# Mus musculus Lrpprc, Leucine-rich PPR motif-containing protein, mitochondrial (entries 1 to 261 of 522)

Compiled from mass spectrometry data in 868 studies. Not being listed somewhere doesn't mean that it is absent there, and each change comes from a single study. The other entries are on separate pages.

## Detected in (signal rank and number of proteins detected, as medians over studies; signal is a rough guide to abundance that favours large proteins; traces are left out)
NSC-34 cells — no. 15 of 6300 (1 study)
N9 microglia — no. 22 of 6300 (1 study)
colon epithelium (Mus musculus with Citrobacter rodentium) — no. 39 of 6300 (1 study)
KP-1 cells — no. 39 of 3600 (1 study)
KPK cells — no. 44 of 3700 (1 study)
LLC cells — no. 56 of 5500 (1 study)
B16 cells — no. 83 of 5600 (1 study)
embryo head — no. 100 of 7400 (1 study)
MH22a cells — no. 98 of 6300 (1 study)
ML-1 cells — no. 120 of 7000 (1 study)
diaphragm — no. 110 of 6100 (1 study)
muscle satellite cells — no. 77 of 2700 (1 study)
spinal cord neural stem cells — no. 120 of 5400 (1 study)
cortical astrocytes — no. 140 of 6500 (1 study)
spermatogonia — no. 140 of 5900 (2 studies, 120 to 160)
colon epithelial cells — no. 130 of 4700 (5 studies, 60 to 430)
fibroblasts — no. 150 of 6400 (2 studies, 92 to 210)
lymph node T cells — no. 160 of 7000 (1 study)
gastric epithelial cells — no. 130 of 4400 (1 study)
B16-F10 cells — no. 170 of 7400 (1 study)
cortical neurons (Mus musculus with West Nile virus) — no. 140 of 4800 (1 study)
cultured hippocampal neurons — no. 150 of 4400 (1 study)
Y1 cells — no. 130 of 3400 (1 study)
LM3 cells — no. 170 of 5800 (1 study)
B cells — no. 180 of 6000 (3 studies, 98 to 490)
E0771 cells — no. 190 of 6000 (1 study)
activated B cells — no. 230 of 7800 (2 studies, 210 to 260)
dendritic cells — no. 63 of 560 (1 study)
activated CD4+ T cells — no. 190 of 4600 (2 studies, 140 to 230)
left ventricle — no. 190 of 4600 (7 studies, 130 to 420)
gastruloids — no. 200 of 5000 (1 study)
Th2 cells — no. 250 of 7200 (2 studies, 200 to 300)
blood progenitor cells — no. 270 of 8300 (1 study)
spermatocytes — no. 260 of 7000 (1 study)
iKras PDAC cells — no. 220 of 5100 (1 study)
heart left ventricle — no. 160 of 2500 (8 studies, middle half 78 to 210)
somites — no. 280 of 7500 (1 study)
Ba/F3 cells — no. 230 of 4900 (3 studies, 220 to 300)
mixed forebrain culture — no. 200 of 3300 (1 study)
anterior presomitic mesoderm — no. 290 of 7500 (1 study)
preCFU-E bone marrow progenitors — no. 230 of 4400 (1 study)
left atrium — no. 270 of 5300 (2 studies, 170 to 360)
kidney medullary cells — no. 240 of 4200 (1 study)
reprogrammed hepatocytes — no. 230 of 3800 (1 study)
BV-2 cells — no. 290 of 6000 (5 studies, 180 to 830)
spinal cord stem cell cultures — no. 270 of 4900 (1 study)
prefrontal cortex — no. 290 of 5600 (4 studies, 120 to 350)
kidney — no. 270 of 4800 (28 studies, middle half 160 to 600)
muscle — no. 230 of 3500 (3 studies, 170 to 260)
kidney tubules — no. 310 of 6100 (2 studies, 290 to 330)
NIH-3T3 cells — no. 260 of 4300 (9 studies, middle half 150 to 400)
spleen B cells — no. 310 of 5900 (2 studies, 240 to 390)
right ventricle — no. 280 of 4800 (4 studies, 140 to 410)
embryonic stem cells — no. 290 of 4900 (26 studies, middle half 210 to 670)
activated splenocytes — no. 290 of 5000 (1 study)
right atrium — no. 310 of 5500 (2 studies, 200 to 430)
osteoclasts — no. 250 of 3400 (1 study)
posterior presomitic mesoderm — no. 370 of 7400 (1 study)
retinal progenitor cells — no. 290 of 4700 (1 study)
heart — no. 250 of 3400 (37 studies, middle half 140 to 350)
cardiomyocytes — no. 170 of 1600 (4 studies, 97 to 460)
Hoxb8-FL cells — no. 230 of 2600 (1 study)
intestinal organoids — no. 300 of 4600 (3 studies, 160 to 450)
Th17 cells — no. 320 of 4600 (2 studies, 61 to 570)
quadriceps muscle — no. 260 of 3100 (3 studies, 250 to 960)
MIN6 cells — no. 350 of 5600 (2 studies, 310 to 390)
proximal colon — no. 360 of 5900 (1 study)
head — no. 380 of 5800 (1 study)
submandibular gland — no. 320 of 3900 (1 study)
EpH4 cells — no. 220 of 1800 (1 study)
mIMCD-3 cells — no. 370 of 5100 (2 studies, 320 to 430)
ventral tegmental area — no. 300 of 3200 (1 study)
adipose tissue — no. 430 of 6500 (1 study)
cytotoxic T cells — no. 430 of 6600 (5 studies, 360 to 500)
rectus femoris muscle — no. 280 of 2700 (1 study)
hepatoma cells — no. 500 of 8600 (1 study)
distal colon — no. 420 of 6000 (1 study)
Neuro-2a cells — no. 400 of 5200 (4 studies, 200 to 570)
heart infarct border zone — no. 300 of 2900 (1 study)
naive CD4+ T cells — no. 330 of 3500 (4 studies, 250 to 740)
hippocampal slice culture — no. 240 of 1800 (1 study)
fetal liver HSPCs — no. 340 of 3800 (1 study)
T-cell blasts — no. 360 of 4100 (1 study)
mini-oocytes — no. 440 of 6000 (1 study)
AML cells — no. 430 of 5600 (1 study)
primary neurons — no. 410 of 5000 (2 studies, 340 to 490)
bone marrow pro/pre-B cells — no. 380 of 4200 (1 study)
cortical cultures — no. 380 of 4200 (1 study)
CLU177 cells — no. 380 of 4100 (1 study)
preosteoclasts — no. 440 of 5600 (1 study)
ileum — no. 370 of 3800 (2 studies, 330 to 410)
preMegE bone marrow progenitors — no. 390 of 4200 (1 study)
alveolar type 2 cells — no. 370 of 3700 (1 study)
lung tumor — no. 430 of 5000 (2 studies, 240 to 620)
soleus muscle — no. 360 of 3500 (8 studies, middle half 300 to 520)
MPC3 cells — no. 310 of 2500 (1 study)
brown adipose tissue — no. 380 of 3800 (12 studies, middle half 120 to 400)
primary myoblasts — no. 440 of 5000 (2 studies, 140 to 740)
flexor digitorum brevis muscle — no. 250 of 1700 (1 study)
hippocampal neurons — no. 530 of 7300 (2 studies, 430 to 620)
immortalized macrophages — no. 360 of 3400 (2 studies, 160 to 560)
extensor digitorum longus muscle — no. 360 of 3400 (2 studies, 170 to 560)
RIL-175 cells — no. 280 of 1900 (1 study)
TtT/GF cells — no. 280 of 2000 (1 study)
lung adenocarcinoma cells — no. 480 of 5500 (1 study)
bone marrow-derived dendritic cells (Mus musculus with Murine coronavirus) — no. 330 of 2600 (1 study)
lymph node fibroblastic reticular cells — no. 350 of 2800 (1 study)
bEnd.3 cells — no. 510 of 5300 (2 studies, 300 to 730)
glomeruli — no. 690 of 9700 (1 study)
pluripotent stem cells — no. 590 of 7000 (1 study)
CT26 cells — no. 320 of 2100 (1 study)
podocytes — no. 520 of 5500 (2 studies, 470 to 580)
intestinal epithelial cells — no. 600 of 7300 (1 study)
skin fibroblasts — no. 520 of 5400 (1 study)
thalamus — no. 510 of 5200 (2 studies, 200 to 820)
testis — no. 520 of 5200 (9 studies, middle half 390 to 950)
cortical neurons — no. 500 of 4900 (9 studies, middle half 100 to 690)
skeletal muscle — no. 410 of 3200 (16 studies, middle half 220 to 840)
lung fibroblasts — no. 610 of 7100 (1 study)
glomerulus — no. 470 of 4200 (5 studies, 180 to 2000)
skeletal muscle fibers — no. 280 of 1500 (3 studies, 62 to 870)
CD8+ T cells — no. 600 of 6500 (15 studies, middle half 390 to 1100)
MutuDC cells — no. 610 of 6400 (1 study)
blastocyst — no. 490 of 4200 (5 studies, 150 to 1200)
NCU10K cells — no. 460 of 3600 (1 study)
ovary — no. 650 of 6900 (2 studies, 340 to 950)
hepatocytes — no. 490 of 3900 (5 studies, 69 to 1600)
muscle-tendon junction — no. 460 of 3400 (1 study)
RAW264.7 cells (Mus musculus with Streptococcus suis) — no. 420 of 2800 (1 study)
peritoneal mast cells — no. 550 of 4700 (1 study)
medial prefrontal cortex — no. 400 of 2400 (1 study)
liver — no. 550 of 4500 (95 studies, middle half 280 to 800)
cortico-hippocampal neurons — no. 510 of 3800 (1 study)
CD4+ T cells — no. 670 of 6600 (8 studies, middle half 470 to 1200)
IMG microglial cells — no. 730 of 7700 (2 studies, 690 to 770)
triceps brachii muscle — no. 370 of 2000 (1 study)
cecum — no. 540 of 4200 (1 study)
sublingual gland — no. 530 of 3900 (1 study)
back skin — no. 510 of 3600 (1 study)
tail tendon — no. 420 of 2300 (1 study)
Pfa1 cells — no. 550 of 4100 (1 study)
C2C12 cells — no. 680 of 6100 (2 studies, 570 to 790)
forebrain — no. 600 of 4700 (2 studies, 220 to 980)
pancreatic epithelial cells — no. 650 of 5400 (1 study)
spleen — no. 710 of 6300 (12 studies, middle half 370 to 1200)
Hoxb8 progenitor cells — no. 620 of 4800 (1 study)
striatum — no. 650 of 5100 (9 studies, middle half 600 to 870)
T cells — no. 660 of 5100 (4 studies, 200 to 1300)
neural stem cells — no. 550 of 3600 (4 studies, 55 to 960)
CGR8 cells — no. 720 of 6000 (1 study)
small intestine — no. 670 of 5200 (3 studies, 300 to 1300)
aortic arch — no. 410 of 1900 (2 studies, 260 to 560)
hematopoietic progenitor cells — no. 760 of 6600 (1 study)
LSK hematopoietic stem and progenitor cells — no. 360 of 1500 (1 study)
BMA3.1A7 cells — no. 700 of 5500 (1 study)
brain — no. 630 of 4400 (43 studies, middle half 300 to 1100)
macrophages — no. 720 of 5500 (2 studies, 560 to 870)
MEF cells — no. 700 of 5100 (1 study)
neocortex — no. 710 of 5100 (1 study)
astrocytes — no. 840 of 6800 (2 studies, 480 to 1200)
kidney (Mus musculus with Mouse kidney parvovirus) — no. 470 of 2100 (1 study)
cardiac outflow tract — no. 830 of 6200 (1 study)
embryonic cerebral cortex — no. 830 of 6200 (2 studies, 740 to 910)
neural retina — no. 830 of 6200 (2 studies, 420 to 1200)
Pfa1 embryonic fibroblasts — no. 460 of 1900 (1 study)
peritoneal exudate cells — no. 730 of 4700 (1 study)
mesangial cells — no. 630 of 3500 (1 study)
RAW264.7 cells — no. 760 of 5100 (4 studies, 320 to 800)
colon crypt stem cells — no. 430 of 1600 (1 study)
stomach — no. 940 of 7700 (3 studies, 870 to 1100)
pancreatic islets — no. 820 of 5700 (6 studies, 560 to 1400)
lens — no. 600 of 3100 (2 studies, 500 to 710)
alveolar macrophages — no. 700 of 4000 (1 study)
colon absorptive progenitor cells — no. 450 of 1600 (1 study)
cerebral cortex — no. 750 of 4500 (15 studies, middle half 470 to 900)
small intestine epithelium — no. 730 of 4200 (2 studies, 640 to 820)
J774A.1 cells — no. 870 of 5900 (1 study)
naive CD8+ T cells — no. 770 of 4700 (2 studies, 680 to 870)
pulmonary artery smooth muscle cells — no. 540 of 2200 (1 study)
pericytes — no. 810 of 5000 (1 study)
thymus — no. 1000 of 7800 (3 studies, 350 to 1600)
colon — no. 660 of 3300 (12 studies, middle half 560 to 830)
neuroblastoma tumor — no. 1000 of 8200 (2 studies, 430 to 1700)
colon (Mus musculus with Citrobacter rodentium) — no. 800 of 4700 (1 study)
tibialis anterior muscle — no. 510 of 1900 (4 studies, 440 to 620)
kidney cortex — no. 490 of 1800 (1 study)
tendon — no. 630 of 3000 (2 studies, 540 to 720)
spleen T cells — no. 670 of 3300 (1 study)
colon enterocytes — no. 450 of 1500 (1 study)
bone marrow monocytes — no. 760 of 4100 (1 study)
hippocampus — no. 780 of 4300 (42 studies, middle half 430 to 1000)
bone marrow-derived macrophages — no. 720 of 3600 (13 studies, middle half 410 to 1400)
embryonic fibroblasts — no. 840 of 4800 (26 studies, middle half 460 to 1100)
midbrain — no. 860 of 5100 (1 study)
circle of Willis — no. 770 of 4000 (1 study)
Purkinje cells — no. 620 of 2600 (1 study)
gastrocnemius muscle — no. 680 of 3100 (6 studies, 360 to 720)
embryo — no. 930 of 5400 (2 studies, 260 to 1600)
AML12 cells — no. 830 of 4100 (3 studies, 260 to 920)
large intestine — no. 1100 of 7300 (1 study)
bone marrow-derived macrophages (Mus musculus with Mycobacterium avium) — no. 600 of 2100 (1 study)
corpus callosum — no. 940 of 5100 (2 studies, 520 to 1400)
GT1-7 cells — no. 800 of 3700 (1 study)
tenocytes — no. 1100 of 6200 (1 study)
liver endothelial cells — no. 860 of 4100 (1 study)
cortical GFP-negative cells — no. 850 of 3900 (2 studies, 500 to 1200)
glomerular endothelial cells — no. 860 of 4000 (1 study)
cardiac endothelial cells — no. 630 of 2100 (1 study)
epididymal white adipose tissue — no. 1000 of 5500 (4 studies, 310 to 1800)
dentate gyrus — no. 940 of 4700 (1 study)
bone marrow-derived dendritic cells — no. 730 of 2900 (2 studies, 290 to 1200)
liver sinusoidal endothelial cells — no. 1100 of 6500 (1 study)
intestine — no. 1100 of 6000 (4 studies, 120 to 1700)
dorsal root ganglion — no. 1200 of 7900 (3 studies, 100 to 1200)
spinal cord macrophages — no. 1300 of 8400 (1 study)
embryonic heart ventricle — no. 310 of 500 (1 study)
cortical cultures (Mus musculus with Human alphaherpesvirus 1) — no. 880 of 4100 (1 study)
pancreatic cancer organoids — no. 990 of 5100 (1 study)
primary hepatocytes — no. 980 of 4900 (2 studies, 750 to 1200)
marginal zone B cells — no. 980 of 4900 (1 study)
lung tumor-derived cells — no. 600 of 1800 (1 study)
cortex — no. 820 of 3400 (4 studies, 510 to 1700)
splenic marginal zone B cells — no. 990 of 4900 (1 study)
cortical projection neurons — no. 540 of 1400 (1 study)
induced regulatory T cells — no. 880 of 3800 (1 study)
cortical thymic epithelial cells — no. 780 of 2900 (1 study)
immortalized bone marrow-derived macrophages — no. 960 of 4400 (5 studies, 430 to 1900)
jejunum — no. 970 of 4500 (4 studies, 190 to 2200)
natural killer cells — no. 980 of 4600 (2 studies, 950 to 1000)
thoracic aorta — no. 960 of 4400 (2 studies, 550 to 1400)
3T3-L1 adipocytes — no. 810 of 3000 (1 study)
round spermatids — no. 1200 of 6100 (2 studies, 520 to 1800)
Hoxb8-derived macrophages — no. 1100 of 5100 (2 studies, 990 to 1200)
suprachiasmatic nucleus — no. 580 of 1500 (1 study)
brain endothelial cells — no. 990 of 4300 (5 studies, 310 to 1700)
C2C12 myotubes — no. 930 of 3700 (4 studies, 430 to 1700)
oocytes — no. 920 of 3600 (5 studies, 180 to 1900)
abscess interface (Mus musculus with Staphylococcus aureus) — no. 730 of 2200 (1 study)
gonadal white adipocytes — no. 1400 of 7600 (1 study)
colon secretory progenitor cells — no. 540 of 1100 (1 study)
bone marrow inflammatory monocytes — no. 1300 of 6700 (1 study)
intestinal villus — no. 510 of 1000 (1 study)
type II pneumocytes — no. 640 of 1600 (1 study)
muscle stem cells — no. 1200 of 5900 (2 studies)
splenic red pulp macrophages — no. 1300 of 6400 (1 study)
forebrain excitatory neurons — no. 1100 of 4700 (1 study)
frontal cortex — no. 1200 of 5400 (2 studies, 1000 to 1300)
liver-recruited macrophages — no. 1100 of 4600 (1 study)
forepaw — no. 960 of 3500 (1 study)
forearm bone — no. 1300 of 6400 (1 study)
leukemia stem cells — no. 1300 of 6100 (2 studies, 750 to 1900)
bone marrow — no. 1100 of 4400 (4 studies, 540 to 1600)
cancer-associated fibroblasts — no. 1300 of 5500 (1 study)
intestinal smooth muscle — no. 520 of 960 (1 study)
Hoxb8-derived neutrophils — no. 1100 of 3900 (1 study)
sperm — no. 1100 of 4200 (3 studies, 280 to 1300)
intestinal crypts — no. 1000 of 3800 (2 studies, 810 to 1300)
femur — no. 1400 of 6200 (1 study)
granulosa cells — no. 970 of 3200 (1 study)
hypothalamus — no. 1100 of 3900 (9 studies, middle half 940 to 1300)
pelvis — no. 1400 of 6100 (1 study)